**Proteome of activated human CD8 T cells carrying a MART-1 T cell receptor (unlabelled SILAC channel) [1-222 of 1334]**

CD8 T cells from healthy donors' blood were activated with anti-CD3 and anti-CD28 antibodies and transduced with a T cell receptor that recognises the melanoma antigen MART-1. The T cells were grown without isotope label and lysed. Their lysate was then mixed with lysate of heavy-labelled A549 tumor cells, and the unlabelled channel was read to give the T cell proteins.

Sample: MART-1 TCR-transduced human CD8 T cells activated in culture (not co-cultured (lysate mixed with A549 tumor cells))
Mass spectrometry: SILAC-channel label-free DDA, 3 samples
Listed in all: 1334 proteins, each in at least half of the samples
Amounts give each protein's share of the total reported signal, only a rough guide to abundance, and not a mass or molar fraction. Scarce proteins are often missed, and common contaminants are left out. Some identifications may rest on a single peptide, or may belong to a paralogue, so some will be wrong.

| Gene | Accession | Name | Abundance (%) |
| --- | --- | --- | --- |
| ACTB | P60709 | Actin, cytoplasmic 1 | 12 |
| VIM | P08670 | Vimentin | 7 |
| H2BC21/H2BC3/H2BC17/… | Q16778 | Histone H2B type 2-E | 3.1 |
| MYH9 | P35579 | Myosin-9 | 2.7 |
| H4C1 | P62805 | Histone H4 | 2.3 |
| H1-2 | P16403 | Histone H1.2 | 1.4 |
| ENO1 | P06733 | Alpha-enolase | 1.3 |
| TMSB4X | P62328 | Thymosin beta-4 | 1.2 |
| TUBB4B | P68371 | Tubulin beta-4B chain | 1.2 |
| LCP1 | P13796 | Plastin-2 | 1.2 |
| GAPDH | P04406 | Glyceraldehyde-3-phosphate dehydrogenase | 1.1 |
| MSN | P26038 | Moesin | 1.1 |
| TPI1 | P60174 | Triosephosphate isomerase | 1 |
| TUBA1B | P68363 | Tubulin alpha-1B chain | 0.93 |
| HSPA8 | P11142 | Heat shock cognate 71 kDa protein | 0.88 |
| AHNAK | Q09666 | Neuroblast differentiation-associated protein AHNAK | 0.83 |
| CFL1 | P23528 | Cofilin-1 | 0.83 |
| PFN1 | P07737 | Profilin-1 | 0.82 |
| ACTN4 | O43707 | Alpha-actinin-4 | 0.79 |
| PPIA | P62937 | Peptidyl-prolyl cis-trans isomerase A | 0.77 |
| FLNA | P21333 | Filamin-A | 0.73 |
| HNRNPA2B1 | P22626 | Heterogeneous nuclear ribonucleoproteins A2/B1 | 0.72 |
| PGK1 | P00558 | Phosphoglycerate kinase 1 | 0.71 |
| EEF1A1/EEF1A1P5 | P68104 | Elongation factor 1-alpha 1 | 0.7 |
| HSP90AA1 | P07900 | Heat shock protein HSP 90-alpha | 0.7 |
| PKM | P14618 | Pyruvate kinase PKM | 0.64 |
| ANXA2/ANXA2P2 | P07355 | Annexin A2 | 0.63 |
| CORO1A | P31146 | Coronin-1A | 0.62 |
| PTMA | P06454 | Prothymosin alpha | 0.59 |
| YWHAZ | P63104 | 14-3-3 protein zeta/delta | 0.59 |
| LGALS1 | P09382 | Galectin-1 | 0.57 |
| ALDOA | P04075 | Fructose-bisphosphate aldolase A | 0.54 |
| PDIA3 | P30101 | Protein disulfide-isomerase A3 | 0.5 |
| H3C15/H3-4/H3-3A/… | Q71DI3 | Histone H3.2 | 0.49 |
| HSPA5 | P11021 | Endoplasmic reticulum chaperone BiP | 0.49 |
| TLN1 | Q9Y490 | Talin-1 | 0.48 |
| ANXA6 | P08133 | Annexin A6 | 0.48 |
| ANXA1 | P04083 | Annexin A1 | 0.47 |
| H1-5 | P16401 | Histone H1.5 | 0.47 |
| CAPG | P40121 | Macrophage-capping protein | 0.46 |
| LMNA | P02545 | Prelamin-A/C | 0.45 |
| HSPD1 | P10809 | 60 kDa heat shock protein, mitochondrial | 0.45 |
| MYL6 | P60660 | Myosin light polypeptide 6 | 0.39 |
| HSP90AB1 | P08238 | Heat shock protein HSP 90-beta | 0.39 |
| TPM4 | P67936 | Tropomyosin alpha-4 chain | 0.38 |
| ARHGDIB | P52566 | Rho GDP-dissociation inhibitor 2 | 0.38 |
| H3-7 | Q5TEC6 | Histone H3-7 | 0.37 |
| TUBB | P07437 | Tubulin beta chain | 0.37 |
| CAP1 | Q01518 | Adenylyl cyclase-associated protein 1 | 0.36 |
| LSP1 | P33241 | Lymphocyte-specific protein 1 | 0.35 |
| HNRNPA1 | P09651 | Heterogeneous nuclear ribonucleoprotein A1 | 0.34 |
| LDHA | P00338 | L-lactate dehydrogenase A chain | 0.34 |
| ALDH1A1 | P00352 | Aldehyde dehydrogenase 1A1 | 0.33 |
| S100A4 | P26447 | Protein S100-A4 | 0.33 |
| EEF2 | P13639 | Elongation factor 2 | 0.33 |
| KRT18 | P05783 | Keratin, type I cytoskeletal 18 | 0.32 |
| ATP5F1A | P25705 | ATP synthase F(1) complex subunit alpha, mitochondrial | 0.32 |
| LMNB1 | P20700 | Lamin-B1 | 0.32 |
| HMGB1/HMGB1P1 | P09429 | High mobility group protein B1 | 0.31 |
| ATP5F1B | P06576 | ATP synthase F(1) complex subunit beta, mitochondrial | 0.31 |
| LDHB | P07195 | L-lactate dehydrogenase B chain | 0.3 |
| PLEC | Q15149 | Plectin | 0.3 |
| SH3BGRL3 | Q9H299 | SH3 domain-binding glutamic acid-rich-like protein 3 | 0.29 |
| HNRNPA3 | P51991 | Heterogeneous nuclear ribonucleoprotein A3 | 0.29 |
| HNRNPK | P61978 | Heterogeneous nuclear ribonucleoprotein K | 0.28 |
| HSPA9 | P38646 | Stress-70 protein, mitochondrial | 0.28 |
| TAGLN2 | P37802 | Transgelin-2 | 0.28 |
| HSPA1B/HSPA1A | P0DMV9 | Heat shock 70 kDa protein 1B | 0.27 |
| PRDX1 | Q06830 | Peroxiredoxin-1 | 0.26 |
| HNRNPU | Q00839 | Heterogeneous nuclear ribonucleoprotein U | 0.26 |
| CALR | P27797 | Calreticulin | 0.26 |
| HSP90B1 | P14625 | Endoplasmin | 0.25 |
| HLA-A | P04439 | HLA class I histocompatibility antigen, A alpha chain | 0.25 |
| P4HB | P07237 | Protein disulfide-isomerase | 0.25 |
| YWHAE | P62258 | 14-3-3 protein epsilon | 0.25 |
| EVL | Q9UI08 | Ena/VASP-like protein | 0.24 |
| NPM1 | P06748 | Nucleophosmin | 0.23 |
| HLA-B | P01889 | HLA class I histocompatibility antigen, B alpha chain | 0.23 |
| GPI | P06744 | Glucose-6-phosphate isomerase | 0.23 |
| PPIB | P23284 | Peptidyl-prolyl cis-trans isomerase B | 0.23 |
| PTPRC | P08575 | Receptor-type tyrosine-protein phosphatase C | 0.22 |
| HNRNPD | Q14103 | Heterogeneous nuclear ribonucleoprotein D0 | 0.22 |
| RHOA | P61586 | Transforming protein RhoA | 0.22 |
| CLIC1 | O00299 | Chloride intracellular channel protein 1 | 0.21 |
| B2M | P61769 | Beta-2-microglobulin | 0.21 |
| IQGAP1 | P46940 | Ras GTPase-activating-like protein IQGAP1 | 0.21 |
| GZMA | P12544 | Granzyme A | 0.21 |
| ACTR3 | P61158 | Actin-related protein 3 | 0.2 |
| HNRNPM | P52272 | Heterogeneous nuclear ribonucleoprotein M | 0.2 |
| PCBP1 | Q15365 | Poly(rC)-binding protein 1 | 0.2 |
| RAC2 | P15153 | Ras-related C3 botulinum toxin substrate 2 | 0.2 |
| YWHAB | P31946 | 14-3-3 protein beta/alpha | 0.2 |
| LASP1 | Q14847 | LIM and SH3 domain protein 1 | 0.2 |
| TKT | P29401 | Transketolase | 0.2 |
| RPL4 | P36578 | Large ribosomal subunit protein uL4 | 0.19 |
| ANXA5 | P08758 | Annexin A5 | 0.19 |
| RPS27A/UBA52/UBB/… | P62979 | Ubiquitin-ribosomal protein eS31 fusion protein | 0.19 |
| S100A6 | P06703 | Protein S100-A6 | 0.19 |
| VCP | P55072 | Transitional endoplasmic reticulum ATPase | 0.19 |
| CLTC | Q00610 | Clathrin heavy chain 1 | 0.19 |
| CSE1L | P55060 | Exportin-2 | 0.18 |
| PGAM1 | P18669 | Phosphoglycerate mutase 1 | 0.18 |
| HNRNPC | P07910 | Heterogeneous nuclear ribonucleoproteins C1/C2 | 0.18 |
| RAB11FIP1 | Q6WKZ4 | Rab11 family-interacting protein 1 | 0.18 |
| NCL | P19338 | Nucleolin | 0.18 |
| RPLP2 | P05387 | Large ribosomal subunit protein P2 | 0.17 |
| TPM3 | P06753 | Tropomyosin alpha-3 chain | 0.17 |
| HMGB2 | P26583 | High mobility group protein B2 | 0.17 |
| S100A11 | P31949 | Protein S100-A11 | 0.17 |
| CRIP1 | P50238 | Cysteine-rich protein 1 | 0.16 |
| WDR1 | O75083 | WD repeat-containing protein 1 | 0.16 |
| SFPQ | P23246 | Splicing factor, proline- and glutamine-rich | 0.16 |
| PSME1 | Q06323 | Proteasome activator complex subunit 1 | 0.16 |
| PARK7 | Q99497 | Parkinson disease protein 7 | 0.16 |
| HNRNPF | P52597 | Heterogeneous nuclear ribonucleoprotein F | 0.16 |
| NONO | Q15233 | Non-POU domain-containing octamer-binding protein | 0.16 |
| COTL1 | Q14019 | Coactosin-like protein | 0.15 |
| SOD1 | P00441 | Superoxide dismutase [Cu-Zn] | 0.15 |
| ACTG1 | P63261 | Actin, cytoplasmic 2 | 0.14 |
| SERBP1 | Q8NC51 | SERPINE1 mRNA-binding protein 1 | 0.14 |
| HSPE1 | P61604 | 10 kDa heat shock protein, mitochondrial | 0.14 |
| MDH2 | P40926 | Malate dehydrogenase, mitochondrial | 0.14 |
| SFN | P31947 | 14-3-3 protein sigma | 0.14 |
| ITGB2 | P05107 | Integrin beta-2 | 0.14 |
| TALDO1 | P37837 | Transaldolase | 0.13 |
| HLA-H | P01893 | Putative HLA class I histocompatibility antigen, alpha chain H | 0.13 |
| EIF4A1 | P60842 | Eukaryotic initiation factor 4A-I | 0.13 |
| MVP | Q14764 | Major vault protein | 0.13 |
| RPL6 | Q02878 | Large ribosomal subunit protein eL6 | 0.13 |
| AKR1B10 | O60218 | Aldo-keto reductase family 1 member B10 | 0.13 |
| STIP1 | P31948 | Stress-induced-phosphoprotein 1 | 0.13 |
| HNRNPH1 | P31943 | Heterogeneous nuclear ribonucleoprotein H | 0.13 |
| EZR | P15311 | Ezrin | 0.12 |
| EIF5A/EIF5AL1 | P63241 | Eukaryotic translation initiation factor 5A-1 | 0.12 |
| CAPZB | P47756 | F-actin-capping protein subunit beta | 0.12 |
| RPL15 | P61313 | Large ribosomal subunit protein eL15 | 0.12 |
| ARHGDIA | P52565 | Rho GDP-dissociation inhibitor 1 | 0.12 |
| MYL12A/MYL12B | P19105 | Myosin regulatory light chain 12A | 0.12 |
| HINT1 | P49773 | Adenosine 5'-monophosphoramidase HINT1 | 0.12 |
| PA2G4 | Q9UQ80 | Proliferation-associated protein 2G4 | 0.12 |
| TUBB8 | Q3ZCM7 | Tubulin beta-8 chain | 0.11 |
| GSTP1 | P09211 | Glutathione S-transferase P | 0.11 |
| HCLS1 | P14317 | Hematopoietic lineage cell-specific protein | 0.11 |
| CCT3 | P49368 | T-complex protein 1 subunit gamma | 0.11 |
| DPYSL5 | Q9BPU6 | Dihydropyrimidinase-related protein 5 | 0.11 |
| RPSA | P08865 | Small ribosomal subunit protein uS2 | 0.11 |
| PDIA6 | Q15084 | Protein disulfide-isomerase A6 | 0.11 |
| XRCC6 | P12956 | X-ray repair cross-complementing protein 6 | 0.11 |
| CAPZA1 | P52907 | F-actin-capping protein subunit alpha-1 | 0.1 |
| IDH2 | P48735 | Isocitrate dehydrogenase [NADP], mitochondrial | 0.1 |
| RAN | P62826 | GTP-binding nuclear protein Ran | 0.1 |
| ACTR2 | P61160 | Actin-related protein 2 | 0.1 |
| HMGN3 | Q15651 | High mobility group nucleosome-binding domain-containing protein 3 | 0.1 |
| UBA1 | P22314 | Ubiquitin-like modifier-activating enzyme 1 | 0.1 |
| H1-4 | P10412 | Histone H1.4 | 0.1 |
| SAMHD1 | Q9Y3Z3 | Deoxynucleoside triphosphate triphosphohydrolase SAMHD1 | 0.1 |
| TXN | P10599 | Thioredoxin | 0.099 |
| MDH1 | P40925 | Malate dehydrogenase, cytoplasmic | 0.097 |
| HNRNPL | P14866 | Heterogeneous nuclear ribonucleoprotein L | 0.097 |
| VDAC1 | P21796 | Non-selective voltage-gated ion channel VDAC1 | 0.097 |
| ALDH3A1 | P30838 | Aldehyde dehydrogenase, dimeric NADP-preferring | 0.096 |
| G6PD | P11413 | Glucose-6-phosphate 1-dehydrogenase | 0.095 |
| CDC42 | P60953 | Cell division control protein 42 homolog | 0.095 |
| ESYT1 | Q9BSJ8 | Extended synaptotagmin-1 | 0.095 |
| MIF | P14174 | Macrophage migration inhibitory factor | 0.094 |
| EEF1D | P29692 | Elongation factor 1-delta | 0.093 |
| RPS12 | P25398 | Small ribosomal subunit protein eS12 | 0.093 |
| GLO1 | Q04760 | Lactoylglutathione lyase | 0.093 |
| TCP1 | P17987 | T-complex protein 1 subunit alpha | 0.093 |
| TUFM | P49411 | Elongation factor Tu, mitochondrial | 0.093 |
| ATP1A1 | P05023 | Sodium/potassium-transporting ATPase subunit alpha-1 | 0.092 |
| PCNA | P12004 | Proliferating cell nuclear antigen | 0.092 |
| SRSF3 | P84103 | Serine/arginine-rich splicing factor 3 | 0.089 |
| PTBP1 | P26599 | Polypyrimidine tract-binding protein 1 | 0.086 |
| TMPO | P42166 | Lamina-associated polypeptide 2, isoform alpha | 0.086 |
| A0A1W2PNV4 | A0A1W2PNV4 | Actin-related protein 2/3 complex subunit 1A | 0.084 |
| CNBP | P62633 | CCHC-type zinc finger nucleic acid binding protein | 0.083 |
| SUMO2 | P61956 | Small ubiquitin-related modifier 2 | 0.083 |
| RPS3A | P61247 | Small ribosomal subunit protein eS1 | 0.082 |
| PRDX2 | P32119 | Peroxiredoxin-2 | 0.082 |
| CCT4 | P50991 | T-complex protein 1 subunit delta | 0.082 |
| ARPC2 | O15144 | Actin-related protein 2/3 complex subunit 2 | 0.081 |
| ARPC4 | P59998 | Actin-related protein 2/3 complex subunit 4 | 0.08 |
| SLC25A6 | P12236 | ADP/ATP translocase 3 | 0.08 |
| MACROH2A1 | O75367 | Core histone macro-H2A.1 | 0.08 |
| CCT2 | P78371 | T-complex protein 1 subunit beta | 0.079 |
| PPP2R1A | P30153 | Serine/threonine-protein phosphatase 2A 65 kDa regulatory subunit A alpha isoform | 0.079 |
| TPT1 | P13693 | Translationally-controlled tumor protein | 0.078 |
| NME2 | P22392 | Nucleoside diphosphate kinase B | 0.078 |
| RPS3 | P23396 | Small ribosomal subunit protein uS3 | 0.078 |
| H2AC21 | Q8IUE6 | Histone H2A type 2-B | 0.078 |
| KPNB1 | Q14974 | Importin subunit beta-1 | 0.076 |
| CD44 | P16070 | CD44 antigen | 0.076 |
| AKR1B1 | P15121 | Aldo-keto reductase family 1 member B1 | 0.076 |
| CALM3/CALM2/CALM1 | P0DP25 | Calmodulin-3 | 0.076 |
| FAT1 | Q14517 | Protocadherin Fat 1 | 0.075 |
| CTSD | P07339 | Cathepsin D | 0.074 |
| RPS18 | P62269 | Small ribosomal subunit protein uS13 | 0.073 |
| GMFG | O60234 | Glia maturation factor gamma | 0.072 |
| ACO2 | Q99798 | Aconitate hydratase, mitochondrial | 0.072 |
| PRDX3 | P30048 | Thioredoxin-dependent peroxide reductase, mitochondrial | 0.072 |
| H2BC13/H2BC14/H2BC15/… | Q99880 | Histone H2B type 1-L | 0.072 |
| PHB1 | P35232 | Prohibitin 1 | 0.072 |
| HLA-C | P10321 | HLA class I histocompatibility antigen, C alpha chain | 0.071 |
| GDI2 | P50395 | Rab GDP dissociation inhibitor beta | 0.071 |
| CANX | P27824 | Calnexin | 0.071 |
| DBI | P07108 | Acyl-CoA-binding protein | 0.071 |
| CD8A | P01732 | T-cell surface glycoprotein CD8 alpha chain | 0.07 |
| DHX9 | Q08211 | ATP-dependent RNA helicase A | 0.07 |
| RPL3 | P39023 | Large ribosomal subunit protein uL3 | 0.07 |
| KCNH4 | Q9UQ05 | Voltage-gated delayed rectifier potassium channel KCNH4 | 0.069 |
| H1-10 | Q92522 | Histone H1.10 | 0.068 |
| SEPTIN9 | Q9UHD8 | Septin-9 | 0.068 |
| CSRP1 | P21291 | Cysteine and glycine-rich protein 1 | 0.067 |
| TAPBP | O15533 | Tapasin | 0.067 |
| BCAP31 | P51572 | B-cell receptor-associated protein 31 | 0.066 |
| DDX39B | Q13838 | Spliceosome RNA helicase DDX39B | 0.065 |
| SRSF1 | Q07955 | Serine/arginine-rich splicing factor 1 | 0.065 |
| YBX1 | P67809 | Y-box-binding protein 1 | 0.065 |
| YWHAQ | P27348 | 14-3-3 protein theta | 0.064 |
| H2AZ2/H2AZ1 | Q71UI9 | Histone H2A.V | 0.064 |
| SND1 | Q7KZF4 | Staphylococcal nuclease domain-containing protein 1 | 0.063 |

Leukocyte proteins such as plastin-2 (LCP1), coronin-1A, Rho GDP-dissociation inhibitor 2 and lymphocyte-specific protein 1 rank high, alongside actin, vimentin and histones. Values are each protein's share of the summed signal in the sample, not absolute amounts. The sample is a mixture with tumor lysate, so a small unlabelled contribution from incompletely labelled tumor cells cannot be excluded for proteins shared with epithelial cells.